Trmt6 (tRNA (adenine(58)-N(1))-methyltransferase non-catalytic subunit TRM6), Rattus norvegicus

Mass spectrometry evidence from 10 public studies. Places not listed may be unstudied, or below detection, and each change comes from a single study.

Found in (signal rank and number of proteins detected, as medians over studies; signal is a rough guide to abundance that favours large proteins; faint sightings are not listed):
* PC12 cells: no. 900 of 3700 (2 studies, 880 to 930)
* cultured neuronal cells: no. 1300 of 6300 (1 study)
* heart primordium: no. 2100 of 7200 (1 study)
* INS-1E cells: no. 3000 of 10000 (1 study)
* RCS cells: no. 1800 of 3400 (1 study)
* NR8383 cells: no. 2600 of 6000 (1 study)
* primitive heart tube: no. 3100 of 7100 (1 study)
* INS-1 cells: no. 2700 of 5000 (1 study)
* testis: no. 3600 of 5600 (1 study)
* cardiomyocytes: no. 3700 of 5500 (1 study)

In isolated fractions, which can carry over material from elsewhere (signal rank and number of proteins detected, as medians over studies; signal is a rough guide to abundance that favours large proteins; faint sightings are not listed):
* INS-1E cells, membranes: no. 2200 of 9300 (1 study)

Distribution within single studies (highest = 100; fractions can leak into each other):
* fractions of INS-1E cells: cytoplasm 100, membranes 90, whole 64, nucleus 14

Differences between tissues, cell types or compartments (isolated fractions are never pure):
* nucleus vs total lysate, in Rattus norvegicus INS-1E cells: 4.2× lower (n=3)